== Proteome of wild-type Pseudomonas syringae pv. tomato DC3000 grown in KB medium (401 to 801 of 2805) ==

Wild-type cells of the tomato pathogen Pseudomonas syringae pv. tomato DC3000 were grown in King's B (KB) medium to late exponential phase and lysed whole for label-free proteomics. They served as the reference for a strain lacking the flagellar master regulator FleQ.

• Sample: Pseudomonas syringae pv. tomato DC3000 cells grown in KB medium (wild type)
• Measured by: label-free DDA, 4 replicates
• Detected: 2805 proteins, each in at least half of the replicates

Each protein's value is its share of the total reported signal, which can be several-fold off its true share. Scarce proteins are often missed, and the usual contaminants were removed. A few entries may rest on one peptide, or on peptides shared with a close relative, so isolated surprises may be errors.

PSPTO_4219: 0.049%; Chaperone protein DnaJ (dnaJ): 0.049%; PSPTO_0427: 0.049%; Oligoribonuclease (orn): 0.049%; PSPTO_3375: 0.049%; ATP-grasp domain-containing protein (PSPTO_0200): 0.049%; PSPTO_0134: 0.049%; 3-phosphoshikimate 1-carboxyvinyltransferase (aroA): 0.049%; Toluene tolerance protein, putative (PSPTO_4444): 0.049%; PSPTO_5435: 0.049%; DUF541 domain-containing protein (PSPTO_4555): 0.048%; PSPTO_0566: 0.048%; PSPTO_1437: 0.048%; Endoribonuclease L-PSP family protein (PSPTO_0102): 0.048%; Threonine--tRNA ligase (thrS): 0.048%; Porphobilinogen deaminase (hemC): 0.047%; PSPTO_0173: 0.047%; DUF262 domain-containing protein (PSPTO_1656): 0.047%; Aminotransferase, classes I and II (PSPTO_1531): 0.047%; Probable M18 family aminopeptidase 2 (apeB): 0.046%; PSPTO_2730: 0.046%; MaoC-like domain protein (PSPTO_4100): 0.046%; S1 RNA binding domain protein (PSPTO_0327): 0.046%; Transmembrane protein (PSPTO_2334): 0.046%; Aldehyde dehydrogenase family protein (PSPTO_0092): 0.045%; PSPTO_0796: 0.045%; PSPTO_2597: 0.045%; D-isomer specific 2-hydroxyacid dehydrogenase family protein (PSPTO_1215): 0.045%.
GST N-terminal domain-containing protein (PSPTO_2034): 0.045%; Large ribosomal subunit protein bL33 (rpmG): 0.045%; Fructose-1,6-bisphosphatase class 1 (fbp): 0.045%; PSPTO_1970: 0.045%; Oxidoreductase, zinc-binding protein (PSPTO_3884): 0.044%; PSPTO_2163: 0.044%; PSPTO_4024: 0.044%; Biotin carboxylase (PSPTO_2736): 0.043%; PSPTO_1954: 0.043%; Transcriptional regulator, MerR family (PSPTO_2743): 0.043%; LPS-assembly protein LptD (lptD): 0.043%; Aspartyl/glutamyl-tRNA(Asn/Gln) amidotransferase subunit B (gatB): 0.043%; PSPTO_1079: 0.043%; PSPTO_3369: 0.043%; Transcriptional regulator, TetR family (PSPTO_3822): 0.043%; PSPTO_1587: 0.042%; Acetyltransferase, GNAT family (PSPTO_3362): 0.042%; PSPTO_4455: 0.042%; PSPTO_4294: 0.042%; Putative 4-hydroxy-4-methyl-2-oxoglutarate aldolase (PSPTO_2294): 0.042%; PSPTO_4813: 0.042%; 2-dehydro-3-deoxyphosphooctonate aldolase (kdsA): 0.042%; FMN reductase, NADPH-dependent (PSPTO_3708): 0.042%; PSPTO_3164: 0.042%; Aminomethyltransferase (gcvT): 0.042%; Biotin carboxylase (PSPTO_5511): 0.042%; MarB protein (PSPTO_3270): 0.042%; PSPTO_1295: 0.042%.
PSPTO_2405: 0.042%; ClpB protein, putative (PSPTO_5425): 0.042%; Malate synthase G 1 (glcB1): 0.041%; 3-dehydroquinate synthase (aroB): 0.041%; Phosphoribosylaminoimidazole-succinocarboxamide synthase (purC): 0.041%; Lipoprotein, putative (PSPTO_4974): 0.041%; PSPTO_1480: 0.041%; PSPTO_0801: 0.041%; Circularly permuted ATP-grasp type 2 domain-containing protein (PSPTO_2059): 0.041%; PSPTO_4432: 0.041%; Pyoverdine sidechain peptide synthetase III, L-Thr-L-Ser component (PSPTO_2149): 0.041%; catalase (PSPTO_3994): 0.041%, seen in 2 of 4; PSPTO_1325: 0.041%; ABC transporter, periplasmic substrate-binding protein, putative (PSPTO_3735): 0.041%; PSPTO_3830: 0.041%; PSPTO_5284: 0.041%; CAIB/BAIF family protein (PSPTO_5460): 0.041%; Transcriptional regulator, LysR family (PSPTO_3231): 0.041%, seen in 3 of 4; PSPTO_5253: 0.04%; PSPTO_3550: 0.04%; phosphoenolpyruvate--protein phosphotransferase (PSPTO_0954): 0.04%; PSPTO_1981: 0.04%; PSPTO_0300: 0.04%; Tellurite resistance TerB family protein (PSPTO_1491): 0.04%; Glutamyl-tRNA(Gln) amidotransferase subunit A (gatA): 0.04%; Methionine--tRNA ligase (metG): 0.04%; Tryptophan 2-monooxygenase (PSPTO_0518): 0.039%; 3-dehydroshikimate dehydratase (PSPTO_2346): 0.039%.
Lipoprotein, putative (PSPTO_4422): 0.039%; Urocanate hydratase (hutU): 0.039%; Oxidoreductase, short-chain dehydrogenase/reductase family (PSPTO_0766): 0.039%; CRM domain-containing protein (PSPTO_4499): 0.039%; Putative NAD(P)H nitroreductase (PSPTO_1802): 0.039%; PSPTO_1775: 0.039%; Flavodoxin (PSPTO_1186): 0.039%; Enoyl-CoA hydratase/isomerase family protein (PSPTO_2719): 0.038%; DUF2170 family protein (PSPTO_3787): 0.038%; Pyrimidine/purine nucleoside phosphorylase (ppnP): 0.038%; Biotin carboxylase (PSPTO_5381): 0.038%; PSPTO_4935: 0.038%; PSPTO_5499: 0.038%; DUF883 domain-containing protein (PSPTO_3174): 0.038%; Chemotaxis protein CheV, putative (PSPTO_3524): 0.038%; PSPTO_4304: 0.037%; PSPTO_3811: 0.037%; PSPTO_4418: 0.037%; Pyrroline-5-carboxylate reductase catalytic N-terminal domain-containing protein (PSPTO_0819): 0.037%; PSPTO_5123: 0.037%; PSPTO_5493: 0.037%; Phenylalanine--tRNA ligase beta subunit (pheT): 0.037%; PSPTO_1528: 0.037%; PSPTO_4561: 0.037%; PSPTO_4940: 0.037%; Probable transcriptional regulatory protein PSPTO_3980 (PSPTO_3980): 0.037%; MOSC domain protein (PSPTO_3523): 0.037%; DUF1329 domain-containing protein (PSPTO_1150): 0.036%.
23S rRNA (guanosine-2'-O-)-methyltransferase RlmB (rlmB): 0.036%; 4-hydroxy-3-methylbut-2-en-1-yl diphosphate synthase (flavodoxin) (ispG): 0.036%; Surface exclusion protein, putative (PSPTO_B0071): 0.036%; Glycine--tRNA ligase alpha subunit (glyQ): 0.036%; Carboxyl transferase domain protein (PSPTO_2738): 0.036%; Amino acid ABC transporter, periplasmic amino acid-binding protein (PSPTO_4136): 0.036%; Tryptophan--tRNA ligase (trpS): 0.035%; Protein translocase subunit SecA (secA): 0.035%; Uncharacterized protein (PSPTO_4299): 0.035%; PSPTO_1424: 0.035%; Antioxidant, AhpC/Tsa family (PSPTO_5317): 0.035%; MobC protein (PSPTO_B0032): 0.035%; ABC transporter, ATP-binding/permease protein (PSPTO_2604): 0.035%; L-cysteate sulfo-lyase (PSPTO_5179): 0.035%; PSPTO_2450: 0.035%; ATP-dependent protease La domain protein (PSPTO_0737): 0.035%; Ribose-5-phosphate isomerase A (rpiA): 0.035%; Dienelactone hydrolase family protein (PSPTO_1677): 0.035%; Uracil phosphoribosyltransferase (upp): 0.035%; PSPTO_1077: 0.035%; Polyamine aminopropyltransferase (speE): 0.035%; AsmA domain-containing protein (PSPTO_5341): 0.035%; GMP synthase [glutamine-hydrolyzing] (guaA): 0.035%; PSPTO_1834: 0.035%; N-acetyl-gamma-glutamyl-phosphate reductase (argC): 0.035%; Lactonase family protein (PSPTO_3768): 0.035%; Nucleotide-binding protein PSPTO_4393 (PSPTO_4393): 0.035%; Isocitrate lyase/phosphoenolpyruvate mutase family protein (PSPTO_4524): 0.035%.
PSPTO_4463: 0.035%; PSPTO_2362: 0.035%; Uridylate kinase (pyrH): 0.035%; PSPTO_5165: 0.035%; serine-type D-Ala-D-Ala carboxypeptidase (PSPTO_4821): 0.035%; Dihydroorotase, multifunctional complex type (PSPTO_5041): 0.034%; UPF0502 protein PSPTO_2686 (PSPTO_2686): 0.034%; Carbamoyltransferase family protein (PSPTO_4992): 0.034%; PSPTO_0069: 0.034%; Conserved domain protein (PSPTO_2479): 0.034%; DUF2934 domain-containing protein (PSPTO_3129): 0.034%; Glutamine synthetase (PSPTO_5310): 0.034%; Biosynthetic arginine decarboxylase (speA): 0.034%; Glucose/Sorbosone dehydrogenase domain-containing protein (PSPTO_1608): 0.034%; Glutamate--cysteine ligase (gshA): 0.034%; PSPTO_4860: 0.034%; Cyanate hydratase (cynS): 0.034%; Carbon-nitrogen hydrolase family protein (PSPTO_5394): 0.034%; Bifunctional protein HldE (hldE): 0.034%; PSPTO_0943: 0.034%; PSPTO_3975: 0.034%; PSPTO_5069: 0.033%; Ketol-acid reductoisomerase (NADP(+)) (ilvC): 0.033%; PSPTO_2136: 0.033%; PSPTO_3838: 0.033%; HAD-superfamily hydrolase (PSPTO_5452): 0.033%; ferroxidase (PSPTO_4906): 0.033%; Cof-like hydrolase family protein (PSPTO_3120): 0.033%.
2,3-dihydroxy-2,3-dihydro-p-cumate dehydrogenase (PSPTO_4380): 0.033%; DUF4398 domain-containing protein (PSPTO_1507): 0.033%; RNA polymerase-associated protein RapA (rapA): 0.033%; NAD-dependent epimerase/dehydratase domain-containing protein (PSPTO_0070): 0.033%; Enoyl-CoA hydratase/isomerase family protein (PSPTO_2737): 0.033%; PSPTO_3463: 0.033%; D-2-hydroxyglutarate dehydrogenase (PSPTO_2805): 0.033%; ParA family protein (PSPTO_5608): 0.033%; Imidazole glycerol phosphate synthase subunit HisH (hisH): 0.033%; TonB-dependent siderophore receptor, putative (PSPTO_2152): 0.033%; Dihydroorotate dehydrogenase (quinone) (pyrD): 0.032%; ATP-dependent protease subunit HslV (hslV): 0.032%; DUF4432 family protein (PSPTO_3544): 0.032%; PSPTO_1661: 0.032%; Glutamate-pyruvate aminotransferase AlaA (PSPTO_1779): 0.032%; PilZ domain-containing protein (PSPTO_2116): 0.032%; PSPTO_2194: 0.032%; PRISE-like Rossmann-fold domain-containing protein (PSPTO_2695): 0.032%; Ubiquinone/menaquinone biosynthesis C-methyltransferase UbiE (ubiE): 0.031%; PSPTO_1687: 0.031%; histidine kinase (PSPTO_4896): 0.031%; PSPTO_4638: 0.031%; Allophanate hydrolase, putative (PSPTO_5380): 0.031%; D-2-hydroxyglutarate dehydrogenase (PSPTO_5293): 0.031%; Sigma-54 dependent transcriptional regulator (PSPTO_2549): 0.031%; N-succinylglutamate 5-semialdehyde dehydrogenase (astD): 0.031%; Cytidylate kinase (cmk): 0.031%; JmjC domain-containing protein (PSPTO_3361): 0.031%.
PSPTO_5243: 0.031%; 33 kDa chaperonin (hslO): 0.031%; PSPTO_2135: 0.031%; Aspartate carbamoyltransferase catalytic subunit (pyrB): 0.031%; 4-hydroxy-3-methylbut-2-enyl diphosphate reductase (ispH): 0.031%; PSPTO_0799: 0.03%; Transcriptional regulator, LysR family (PSPTO_2172): 0.03%; Peptidase, M20/M25/M40 family (PSPTO_3233): 0.03%; 5-oxoprolinase subunit A 3 (pxpA3): 0.03%; Sulfate ABC transporter, periplasmic sulfate-binding protein (PSPTO_3625): 0.03%; PSPTO_2599: 0.03%; Alpha-2-macroglobulin (PSPTO_4845): 0.03%; Alginate regulatory protein AlgR3 (PSPTO_0136): 0.03%; Phosphopantetheine adenylyltransferase (coaD): 0.03%; PSPTO_1500: 0.03%; Protoheme IX farnesyltransferase (cyoE): 0.03%; PSPTO_1148: 0.03%; PSPTO_1633: 0.03%; PSPTO_5121: 0.03%; Transcriptional regulator, GntR family (PSPTO_5454): 0.03%; NADH:flavin oxidoreductase / NADH oxidase family (PSPTO_3080): 0.03%; Phenazine biosynthesis protein, PhzF family (PSPTO_2623): 0.03%; Phosphate transporter (PSPTO_4312): 0.03%; Mannitol ABC transporter, permease protein (PSPTO_2706): 0.03%; Rhodanese-like domain protein (PSPTO_0420): 0.03%; Ribosome-binding factor A (rbfA): 0.029%; UDP-N-acetylmuramate--L-alanine ligase (murC): 0.029%; Double-GTPase 2 domain-containing protein (PSPTO_0529): 0.029%.
PSPTO_3810: 0.029%; Urease subunit beta (ureB): 0.029%; Lipoprotein, putative (PSPTO_4419): 0.029%; Aldehyde dehydrogenase family protein (PSPTO_1881): 0.029%; Phenylalanine--tRNA ligase alpha subunit (pheS): 0.029%; Probable allantoicase (alc): 0.029%; aconitate hydratase (PSPTO_2289): 0.029%; Aminotransferase, classes I and II (PSPTO_5058): 0.029%; Lipopolysaccharide biosynthesis protein (PSPTO_1070): 0.028%; tRNA threonylcarbamoyladenosine biosynthesis protein TsaE (PSPTO_4946): 0.028%; PSPTO_0883: 0.028%; Probable septum site-determining protein MinC (minC): 0.028%; Pyoverdine sidechain peptide synthetase IV, D-Asp-L-Ser component (PSPTO_2150): 0.028%; PSPTO_0568: 0.028%; VacJ lipoprotein, putative (PSPTO_2115): 0.028%; Exodeoxyribonuclease 7 small subunit (xseB): 0.028%; 2-methylaconitate cis-trans isomerase PrpF (PSPTO_2290): 0.028%; YebG family protein (PSPTO_1197): 0.028%; PSPTO_3885: 0.028%; Xanthine phosphoribosyltransferase (xpt): 0.028%; MFS permease-like protein (PSPTO_5340): 0.028%; PSPTO_1979: 0.028%; High-affinity branched-chain amino acid ABC transporter, ATP-binding protein (PSPTO_4111): 0.028%; PSPTO_4782: 0.027%; Transcription antitermination protein NusB (nusB): 0.027%; Nitroreductase family protein (PSPTO_3919): 0.027%; Uncharacterized protein (PSPTO_2647): 0.027%; Thioesterase domain-containing protein (PSPTO_4430): 0.027%.
PSPTO_3107: 0.027%; Methyl-accepting chemotaxis protein (PSPTO_3577): 0.027%; YicC family protein (PSPTO_0076): 0.027%; Glutamine synthetase (PSPTO_5309): 0.027%; Lipoprotein, NLPA family (PSPTO_5216): 0.027%; MaoC-like domain protein (PSPTO_0734): 0.027%; ATP phosphoribosyltransferase (hisG): 0.027%; GTPase Era (era): 0.027%; HAMP domain protein (PSPTO_4958): 0.027%; Uroporphyrin-III C-methyltransferase, putative (PSPTO_0130): 0.027%; Flavohemoglobin expression-modulating QEGLA motif protein (PSPTO_1503): 0.027%; PSPTO_5251: 0.027%; Type VI secretion protein IcmF (PSPTO_5418): 0.027%; Protease HtpX (htpX): 0.027%; Glutathione peroxidase (PSPTO_1172): 0.027%; Cys-tRNA(Pro)/Cys-tRNA(Cys) deacylase (PSPTO_4166): 0.026%; PSPTO_0002: 0.026%; FAD dependent oxidoreductase domain-containing protein (PSPTO_2694): 0.026%; GAF domain protein (PSPTO_1784): 0.026%; N-succinylarginine dihydrolase (astB): 0.026%; PSPTO_4428: 0.026%; Pyrroline-5-carboxylate reductase catalytic N-terminal domain-containing protein (PSPTO_2407): 0.026%; Chaperone protein HscA homolog (hscA): 0.026%; Triosephosphate isomerase (tpiA): 0.026%; Bacterioferritin (PSPTO_0653): 0.026%; Glycerol-3-phosphate dehydrogenase [NAD(P)+] (gpsA): 0.026%; Amino acid ABC transporter, ATP-binding protein (PSPTO_1258): 0.026%; UDP-N-acetylmuramoyl-L-alanyl-D-glutamate--2,6-diaminopimelate ligase (murE): 0.026%.
Response regulator (PSPTO_5482): 0.026%; PSPTO_3269: 0.026%; PSPTO_5249: 0.025%; PSPTO_1453: 0.025%; PSPTO_5170: 0.025%; TenA family transcriptional regulator (PSPTO_1738): 0.025%; Nucleoside triphosphate pyrophosphohydrolase (PSPTO_1695): 0.025%; HemY protein, putative (PSPTO_0131): 0.025%; Secreted protein (PSPTO_4030): 0.025%; Alginate biosynthesis protein AlgA (PSPTO_3530): 0.025%; Periplasmic chaperone PpiD (PSPTO_3722): 0.025%; PSPTO_1178: 0.025%; D-isomer specific 2-hydroxyacid dehydrogenase family protein (PSPTO_3460): 0.025%; PSPTO_0144: 0.025%; Thiazole synthase (thiG): 0.025%; Lipoprotein, putative (PSPTO_1144): 0.025%; PSPTO_5047: 0.025%; Oxidoreductase, aldo/keto reductase family (PSPTO_2791): 0.025%; UPF0434 protein PSPTO_3844 (PSPTO_3844): 0.025%; NAD(P)-binding domain-containing protein (PSPTO_2507): 0.025%; GDP-mannose 6-dehydrogenase (algD): 0.025%; PSPTO_2341: 0.024%; PSPTO_4963: 0.024%; Transcription regulator PadR N-terminal domain-containing protein (PSPTO_4192): 0.024%; Acyl-homoserine lactone acylase QuiP (quiP): 0.024%; Glycine cleavage T-protein (PSPTO_4228): 0.024%; Probable chromosome-partitioning protein ParB (PSPTO_5607): 0.024%; Ditrans,polycis-undecaprenyl-diphosphate synthase ((2E,6E)-farnesyl-diphosphate specific) (uppS): 0.024%.
Polyphosphate kinase (ppk): 0.024%; PSPTO_2314: 0.024%; PSPTO_1928: 0.024%; GTP cyclohydrolase 1 1 (folE1): 0.024%; Pyoverdine sidechain peptide synthetase I, epsilon-Lys module (PSPTO_2147): 0.024%; Chaperone SurA (surA): 0.024%; Membrane protein, putative (PSPTO_2056): 0.024%; Amidinotransferase family protein (PSPTO_0873): 0.023%; Glutamate--tRNA ligase (gltX): 0.023%; Glycosyl transferase, group 1 family protein PslI (PSPTO_3536): 0.023%; 3-oxoadipate CoA-transferase (PSPTO_3455): 0.023%; Aminoglycoside phosphotransferase domain-containing protein (PSPTO_0555): 0.023%; Sodium/alanine transporter (PSPTO_5500): 0.023%; Virulence factor SrfB (PSPTO_2871): 0.023%; Acetyltransferase, GNAT family (PSPTO_0725): 0.023%; endopeptidase La (PSPTO_4585): 0.023%; Glutaredoxin (PSPTO_5325): 0.023%; PSPTO_1694: 0.023%; PSPTO_2638: 0.023%; Putative hydro-lyase PSPTO_5379 (PSPTO_5379): 0.023%; Permease of the major facilitator superfamily (PSPTO_2895): 0.023%; Oxidoreductase, zinc-binding protein (PSPTO_2029): 0.023%; Acetyltransferase, GNAT family (PSPTO_4284): 0.023%; PSPTO_1420: 0.023%; Outer membrane porin, OprD family (PSPTO_4560): 0.023%; cyclic-guanylate-specific phosphodiesterase (PSPTO_4631): 0.023%; PSPTO_2279: 0.023%; Probable 5-dehydro-4-deoxyglucarate dehydratase (PSPTO_4549): 0.023%.
Uncharacterized protein (PSPTO_0732): 0.023%; Peptidase, M20/M25/M40 family (PSPTO_2120): 0.023%; Conserved domain protein (PSPTO_5365): 0.023%; NADH-quinone oxidoreductase subunit C/D (nuoC): 0.023%; Imidazoleglycerol-phosphate dehydratase (hisB): 0.022%; Gamma-glutamyl phosphate reductase (proA): 0.022%; Luciferase-like monooxygenase (PSPTO_0153): 0.022%; PSPTO_1951: 0.022%; Agmatine deiminase (aguA): 0.022%; tRNA-2-methylthio-N(6)-dimethylallyladenosine synthase (miaB): 0.022%; ABC transporter, ATP-binding/permease protein (PSPTO_4091): 0.022%; Oxidoreductase, FAD/FMN-binding protein (PSPTO_4358): 0.022%; Lipoprotein SlyB, putative (PSPTO_4115): 0.022%; Ribosomal RNA small subunit methyltransferase E (PSPTO_5076): 0.022%; PSPTO_1549: 0.022%; Orotate phosphoribosyltransferase (pyrE): 0.022%; Transglutaminase-like superfamily domain protein (PSPTO_4926): 0.022%; Dual-action ribosomal maturation protein DarP (darP): 0.022%; Outer membrane porin, OprD family (PSPTO_3290): 0.022%; PSPTO_1959: 0.022%; Repressor protein cI (PSPTO_4010): 0.022%; PSPTO_2016: 0.022%; PSPTO_4316: 0.022%; Bifunctional protein FolD 1 (folD1): 0.022%; PSPTO_1289: 0.022%; PSPTO_4509: 0.022%; PSPTO_0225: 0.022%; PSPTO_1969: 0.022%.
PSPTO_5255: 0.021%; Lipoprotein, putative (PSPTO_5351): 0.021%; Transport permease protein (PSPTO_1076): 0.021%; Imidazole glycerol phosphate synthase subunit HisF (hisF): 0.021%; Uncharacterized protein (PSPTO_5645): 0.021%; ABC transporter, periplasmic substrate-binding protein (PSPTO_3716): 0.021%; Glycosyl transferase, group 2 family protein (PSPTO_1074): 0.021%; Sel1 repeat family protein (PSPTO_5202): 0.021%; UPF0270 protein PSPTO_1630 (PSPTO_1630): 0.021%; Topoisomerase II (PSPTO_5637): 0.021%; ABC transporter, ATP-binding/permease protein (PSPTO_2603): 0.021%; PSPTO_4098: 0.021%; Glutathione peroxidase (PSPTO_1719): 0.021%; PSPTO_5164: 0.021%; PSPTO_0328: 0.021%; Oxidoreductase, molybdopterin-binding protein (PSPTO_5407): 0.021%; Glutamine synthetase (PSPTO_1921): 0.021%; PSPTO_4412: 0.021%; Potassium efflux system protein KefA, putative (PSPTO_5024): 0.021%; Ribonuclease PH (rph): 0.021%; PSPTO_3514: 0.021%; Succinylglutamate desuccinylase (astE): 0.021%; PSPTO_4827: 0.021%; PSPTO_0404: 0.021%; YjiS-like domain-containing protein (PSPTO_5466): 0.021%; NAD-capped RNA hydrolase NudC (nudC): 0.021%; Type IV / VI secretion system DotU domain-containing protein (PSPTO_5419): 0.02%; TonB-dependent siderophore receptor, putative (PSPTO_2605): 0.02%.
Lipoprotein, putative (PSPTO_0688): 0.02%; PSPTO_0982: 0.02%; Lipopolysaccharide export system ATP-binding protein LptB (PSPTO_4452): 0.02%; PSPTO_1686: 0.02%; UDP-N-acetylmuramoylalanine--D-glutamate ligase (murD): 0.02%; Amidase family protein (PSPTO_3192): 0.02%; PSPTO_4450: 0.02%; PSPTO_3377: 0.02%; Lipoprotein, putative (PSPTO_2247): 0.02%.